**LSM3 U6 snRNA-associated Sm-like protein LSm3 in Plasmodium falciparum**

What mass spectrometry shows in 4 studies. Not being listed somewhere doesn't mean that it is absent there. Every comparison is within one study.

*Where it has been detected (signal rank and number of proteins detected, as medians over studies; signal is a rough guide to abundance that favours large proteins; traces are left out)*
  cultured cells [no. 460 of 4100 (1 study)]
  ookinetes [no. 550 of 1400 (1 study)]
  gametocytes [no. 1000 of 4300 (1 study)]
  stage V gametocytes [no. 1000 of 2300 (1 study)]

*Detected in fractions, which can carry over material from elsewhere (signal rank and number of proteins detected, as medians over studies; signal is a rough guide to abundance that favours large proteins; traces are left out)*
  gametocytes, 45-60% sucrose fraction [no. 340 of 1700 (1 study)]

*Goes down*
  Plasmodium falciparum gametocytes in cultured human red blood cells | GD1 knockout vs wild type, day 3 | 1.7x (n=5)